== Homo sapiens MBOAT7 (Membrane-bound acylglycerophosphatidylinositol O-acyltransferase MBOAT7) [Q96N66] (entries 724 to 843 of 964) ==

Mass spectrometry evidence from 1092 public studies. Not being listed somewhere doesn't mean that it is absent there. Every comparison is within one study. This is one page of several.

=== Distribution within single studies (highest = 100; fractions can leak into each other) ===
  thyroid cancer cells 100, pleura cancer cell lines 84, biliary tract cancer cell lines 77, central nervous system cancer cell lines 64, down to haematopoietic and lymphoid cancer cell lines 19
  PC-3 cells 100, RERF-LC-KJ cells 37, ABC-1 cells 7
  HBMEC/ciB cells crude membranes 100, HBMEC/ciB cells plasma membrane 70, hCMEC/D3 cells crude membranes 43, hCMEC/D3 cells plasma membrane 35
  HCC70 cells 100, MCF7 cells 88, HCC1937 cells 84, HCC1954 cells 71, down to HCC1569 cells 38
  BT-20 cells 100, MDA-MB-157 cells 96, MCF7 cells 82, HCC1143 cells 61, down to CAL-51 cells 38
  Kupffer cells 100, hepatic stellate cells 78, liver sinusoidal endothelial cells 69, hepatocytes 10
  foreskin fibroblasts 100, induced pluripotent stem cells 54, embryoid bodies 50
  foreskin fibroblasts 100, embryoid bodies 60, embryonic stem cells 51
  EBV B lymphoblastoid cells cell surface 100, TOM-1 cells cell surface 90, BEL-1 cells cell surface 73, RS4;11 cells cell surface 63, down to SUP-B15 cells cell surface 30
  Kasumi-1 cells 100, HL-60 cells 97, ME-1 cells 95, MM1 cells 77, down to THP-1 cells 15
  RPMI-7951 cells 100, SK-MEL-3 cells 32, A375 cells 28, SH-4 cells 27, down to SK-MEL-1 cells 11
  COG-LL-394h cells 100, MOLT-13 cells 93, MOLT-16 cells 87, TMD5 cells 83, down to MN-60 cells 24
  TT cells 100, SU.86.86 cells 90, COR-L24 cells 62, KYSE-270 cells 34
  HFE cells 100, NUGC cells 29, MKN cells 24
  fractions of trophectoderm stem cells: nanovesicles 100, whole 55, extracellular vesicles 35
  SK-N-AS cells 100, CAL-33 cells 59, Jurkat cells 18, HEK293T cells 17
  U2OS cells 100, RPE1 cells 97, HCT116 cells 43, HEK293T cells 22
  SNU-387 cells 100, HLF cells 78, HuH-6 cells 55, HLE cells 53, down to Huh7 cells 9
  NCI-H1975 cells 100, A431 cells 75, MCF7 cells 58, BLM cells 52, down to Jurkat cells 13
  PANC-1 cells 100, HPAC cells 79, Panc 10.05 cells 71, SW1990 cells 46, down to AsPC-1 cells 39
  SNU-387 cells 100, HLF cells 78, PH5CH-LTm cells 63, Huh-6 cells 55, down to Huh7 cells 9
  NLF cells 100, NBL-S cells 93, SH-SY5Y cells 49
  astrocytes 100, GIN28 cells 72, GIN31 cells 58, GIN8 cells 36
  NIH:OVCAR-3 cells 100, CaOV3 cells 39, SK-OV-3 cells 22, JHOC-5 cells 20, down to A2780 cells 7
  MOLM-16 cells 100, K562 cells 50, NOMO-1 cells 26
  MDA-MB-231 cells 100, BT-549 cells 44, MCF10A cells 26
  fractions of HEK293T cells: REEP5-positive ER membrane vesicles 100, microsomes 10, whole 3
  fractions of HEK293T cells: SEC61b-positive ER membrane vesicles 100, microsomes 17, whole 6
  fractions of MDA-MB-231 cells: motile vesicles 100, large extracellular vesicles 55, blebbisomes 55, small extracellular vesicles 4

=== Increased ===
  human 1BR3-hTERT immortalized fibroblasts | 6 Gy irradiation (48 h) vs untreated, in PBRM1 knockout cells | 1.5× (n=2)
  human 22Rv1 prostate cancer cells vs human RWPE-1 benign prostate epithelial cells | 22Rv1 prostate cancer cells vs benign RWPE-1 cells, both in MEM | 2.1× (n=3)
  human A549 lung adenocarcinoma cells | bleomycin (60 ug/mL, 72 h) vs DMSO control | 1.5× (n=5)
  human A549 lung carcinoma cells | cisplatin vs dimethylformamide vehicle | 1.8× (n=5)
  human ASC/TERT1 adipose-derived mesenchymal stem cells carrying an empty vector | osteogenic induction for 14 days vs growth medium (day 0), mock control cells | 5.1× (n=3)
  surgically resected breast tissue from patients with triple-negative breast cancer | triple-negative breast tumor vs matched adjacent non-tumor tissue | 2.1× (n=9)
  human BT-549 breast cancer cells vs human MCF-10A breast epithelial cells | BT-549 triple-negative breast cancer cells vs non-tumorigenic MCF-10A cells | 1.7× (n=9)
  10-week cortical organoids differentiated from human induced pluripotent stem cells vs human induced pluripotent stem cells (UCLiOO017-A-1 line) | cortical organoids (IDMA medium) vs undifferentiated iPSCs | 2.4× (n=3)
  10-week cortical organoids differentiated from human induced pluripotent stem cells vs human induced pluripotent stem cells (UCLiOO017-A-1 line) | cortical organoids (BrainPhys medium) vs undifferentiated iPSCs | 3× (n=3)
  human cultured cell line | 17-AAG vs DMSO, in wild-type cells | 1.6× (n=3)
  human cultured cell line | 17-AAG vs DMSO, in CHIP knockout cells | 1.6× (n=3)
  cultured human cells | covalent PIN1 inhibitor CL41 vs DMSO | 1.3× (n=2)
  cultured human cells (FamC set) | Torin plus ATR inhibitor vs Torin alone | 1.3× (n=4)
  cultured human cells | STM METTL3 inhibitor vs DMSO | 1.4× (n=4)
  human neocortex-derived neuroepithelial stem cell cultures | 30 days of differentiation vs undifferentiated stem cells | 3.5× (n=3)
  human neocortex-derived neuroepithelial stem cell cultures | 60 days of differentiation vs undifferentiated stem cells | 5.2× (n=3)
  human neocortex-derived neuroepithelial stem cell cultures | 90 days of differentiation vs undifferentiated stem cells | 3.6× (n=3)
  human neocortex-derived neuroepithelial stem cell cultures | 120 days of differentiation vs undifferentiated stem cells | 3.5× (n=2)
  human GSC456 glioblastoma stem cells | YRDC knockdown vs control knockdown, both in high threonine medium | 1.5× (n=4)
  human HCC827 lung adenocarcinoma cells | gefitinib-resistant HCC827/GR vs parental HCC827 | 3.9× (n=3)
  human HEK293 cells | MRPS27 knockout vs wild type | 2.8× (n=4)
  human HEK293 cells | COX6B1 knockout vs wild type | 1.6× (n=3)
  human HEK293 cells | ATP5F1B knockout vs wild type | 1.6× (n=3)
  human HEK293T cells | chronic heat stress 39 °C for 4 days vs 37 °C, Hsp90β knockout | 1.6× (n=3)
  human induced pluripotent stem cells undergoing hepatogenic differentiation | day 12 of hepatogenic differentiation vs day 0 undifferentiated | 1.9× (n=4)
  human induced pluripotent stem cells undergoing hepatogenic differentiation | day 12 of HC3X differentiation vs day 0 undifferentiated | 1.5× (n=4)
  human induced pluripotent stem cells undergoing hepatogenic differentiation | day 20 of HC3X differentiation vs day 0 undifferentiated | 2× (n=4)
  hepatic progenitor cells (day 9 of differentiation) derived from human embryonic stem cells | HNF4A DNA-binding domain deletion vs wild type, at day 9 | 1.7× (n=4)
  human HL-60 clone 15 cells | sodium butyrate (0.5 mM, 5 days) vs undifferentiated | 1.8× (n=4)
  human HL-60 clone 15 cells | sodium butyrate plus IL-5 (5 days) vs undifferentiated | 1.7× (n=4)
  human HT-1080 fibrosarcoma cells | RSL3 vs vehicle (DMSO) | 1.5× (n=3)
  human hTERT RPE-1 retinal pigment epithelial cells | ionizing radiation-induced senescence vs proliferating cells | 2× (n=4)
  human imBMEP-A immortalized bone marrow erythroid progenitor cells | day 7 vs day 0 of differentiation | 4.6× (n=8)
  induced hepatocytes differentiated from human iPSCs in culture vs human induced pluripotent stem cells | induced hepatocytes vs iPSCs, both control | 2.5× (n=5)
  day-12 induced neurons derived from human H9 embryonic stem cells | ATG12 knockout vs wild type | 1.6× (n=3)
  human H9 embryonic stem cell-derived induced neurons at day 20 of differentiation | ATG12 knockout vs wild type | 1.4× (n=4)
  human iPSC-derived cardiomyocytes | day 60 vs day 5 of maturation, cTnC D65A mutant | 9.4× (n=3)
  human iPSC-derived endothelial cells vs human induced pluripotent stem cells | iPSC-derived endothelial cells (day 21) vs undifferentiated iPSCs | 1.8× (n=3)
  human induced pluripotent stem cells differentiated into keratinocytes in culture | day 17 of differentiation vs day 0 | 3.5× (n=5)
  human Ff-I01 iPSCs differentiated into hepatocyte-like cells in 2D culture | day 4 of differentiation vs day 0 iPSCs | 4× (n=2)
  human Ff-I01 iPSCs differentiated into hepatocyte-like cells in 2D culture | day 7 of differentiation vs day 0 iPSCs | 5.2× (n=3)
  human Ff-I01 iPSCs differentiated into hepatocyte-like cells in 2D culture | day 9 of differentiation vs day 0 iPSCs | 4.7× (n=3)
  human Ff-I01 iPSCs differentiated into hepatocyte-like cells in 2D culture | day 11 of differentiation vs day 0 iPSCs | 2.7× (n=3)
  human Ff-I01 iPSCs differentiated into hepatocyte-like cells in 2D culture | day 13 of differentiation vs day 0 iPSCs | 2.4× (n=3)
  human K562 cells with SNORD127 gene inactivated | PMA vs untreated, in SNORD127-inactivated cells | 2.4× (n=3)
  human K562 cells with SNORD98 gene inactivated | PMA vs untreated, in SNORD98-inactivated cells | 2.3× (n=4)
  human K562 cells with SNORD91A gene inactivated | PMA vs untreated, in SNORD91A-inactivated cells | 2.1× (n=4)
  liver tissue of hepatocellular carcinoma patients | hepatocellular carcinoma tumor vs matched adjacent non-tumor tissue | 2.3× (n=8)
  RIPA-soluble protein fraction of human liver tissue | severe alcohol-related hepatitis vs healthy liver | 1.7× (n=11)
  RIPA-soluble protein fraction of human liver tissue | alcohol-related cirrhosis vs healthy liver | 1.8× (n=11)
  human LUHMES cells differentiated towards neurons in culture | day 15 of differentiation vs day 0, wild type | 6.7× (n=3)
  membrane proteins from human lung adenocarcinoma cell lines | CL1-5 cell line vs CL1-0 cell line | 1.6× (n=3)
  human MCF10A cells | TGF-β1 (10 days) vs untreated | 1.5× (n=2)
  human MCF7 breast cancer cells | long-term estrogen-deprived (LTED) vs parental, both serum-starved and unstimulated | 1.5× (n=3)
  human MCF7 breast cancer cells | long-term estrogen-deprived (LTED) cells in their own estrogen-free medium vs parental cells in normal medium | 2.2× (n=3)
  human MCF7 breast cancer cells | long-term estrogen deprivation vs parental regular medium | 2.3× (n=3)
  human MDA-MB-231 breast cancer cells | palbociclib (7 days) vs DMSO, in serum-containing medium | 2× (n=2)
  human MDA-MB-231 breast cancer cells | palbociclib (7 days) vs DMSO, serum-free medium for the last 24 h | 1.9× (n=3)
  human MDA-MB-231 breast cancer cells vs human MCF-10A breast epithelial cells | MDA-MB-231 triple-negative breast cancer cells vs non-tumorigenic MCF-10A cells | 3.8× (n=9)
  human OCI-Ly18 diffuse large B cell lymphoma cells | DOT1L inhibitor plus EZH2 inhibitor vs DMSO | 2.1× (n=4)
  pancreatic cells differentiated in vitro from human embryonic stem cell line HUES8 | day 59 duct-like organoids vs day 13 pancreatic progenitors | 1.3× (n=3)
  human PaTu-8988T pancreatic cancer cells | 5 uM brequinar (24 h) vs DMSO | 1.5× (n=3)
  human PC3 prostate cancer cells vs human RWPE-1 benign prostate epithelial cells | PC3 prostate cancer cells vs benign RWPE-1 cells, both in MEM | 4× (n=3)
  human ReNcell neural stem cells differentiated into neurons | day 8 vs day 0 of neuronal induction, 2D culture | 2.1× (n=2)
  human ReNcell neural stem cells differentiated into neurons | day 18 vs day 0 of neuronal induction, 2D culture | 2.2× (n=2)
  human ReNcell neural stem cells differentiated into neurons | day 3 vs day 0 of neuronal induction, 3D culture | 1.5× (n=2)
  human ReNcell neural stem cells differentiated into neurons | day 8 vs day 0 of neuronal induction, 3D culture | 1.8× (n=2)
  human ReNcell neural stem cells differentiated into neurons | day 18 vs day 0 of neuronal induction, 3D culture | 1.7× (n=2)
  human RH-1 Ewing sarcoma cells with doxycycline-inducible EWSR1-FLI1 shRNA | doxycycline-induced EWSR1-FLI1 knockdown vs untreated | 1.5× (n=3)
  human RPE1 cells arrested in G1 with palbociclib | palbociclib 6 days vs 2 days | 1.3× (n=3)
  human RPE1 cells arrested in G1 with palbociclib | palbociclib alone (enlarged) vs palbociclib plus Torin1 for 6 days | 1.3× (n=3)
  human SEM B-cell acute lymphoblastic leukemia cells carrying an auxin-inducible degron on CTCF | CTCF degradation by IAA (48 h) vs untreated | 1.3× (n=3)
  human SH-SY5Y neuroblastoma cells | retinoic acid (7 days) vs vehicle | quantified only in RA 7 d (n=3)
  human SH-SY5Y neuroblastoma cells | FT671 vs DMSO, undifferentiated | 2.3× (n=3)
  human SH-SY5Y neuroblastoma cells | retinoic acid in 10% FBS for 6 days vs undifferentiated | 3.9× (n=3)
  human SH-SY5Y neuroblastoma cells | retinoic acid then retinoic acid plus TPA in 10% FBS for 6 days vs undifferentiated | 4.4× (n=3)
  human SH-SY5Y neuroblastoma cells | retinoic acid in 3% FBS for 6 days vs undifferentiated | 2.1× (n=3)
  human SH-SY5Y neuroblastoma cells | retinoic acid then retinoic acid plus TPA in 3% FBS for 6 days vs undifferentiated | 1.8× (n=3)
  human SH-SY5Y neuroblastoma cells | differentiation for 10 days vs undifferentiated, wild type | 1.7× (n=3)
  human SKOV3-IP1 ovarian cancer cells | 500 nM decitabine vs untreated | 2.1× (n=3)
  sonicate fluid from arthroplasty components removed at revision surgery from people | periprosthetic joint infection vs non-infectious arthroplasty failure | 1.5× (n=24)
  human SW1222 colorectal cancer cells | hypoxia vs normoxia, both at pH 6.4 | 1.8× (n=3)
  in vitro stimulated primary human T cells | chronic vs acute stimulation at day 6 | 1.8× (n=3)
  in vitro stimulated primary human T cells | chronic vs acute stimulation at day 8 | 4.2× (n=3)
  PMA-differentiated human THP-1 macrophages vs human THP-1 cells | PMA-differentiated M0 macrophages vs undifferentiated THP-1 monocytes | 4.2× (n=3)
  tissue-engineered human veins | reconditioning with whole blood vs decellularized | 1.3× (n=15)
  human WI-38 fibroblast cells | aging vs control | 2×

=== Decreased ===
  human A1847 ovarian cancer cells | thalidomide-degrader-resistant vs parental | 1.6× (n=4)
  human A375 melanoma cells | gemcitabine (20 nM, 24 h) vs untreated | 1.8× (n=3)
  primary human brain astrocytes cultured from healthy cortical tissue | HIV-1 and SARS-CoV-2 co-infection vs mock | 1.5× (n=3)
  primary B cells isolated from human peripheral blood and cultured | EBV infection (4 days) vs uninfected | 1.4× (n=3)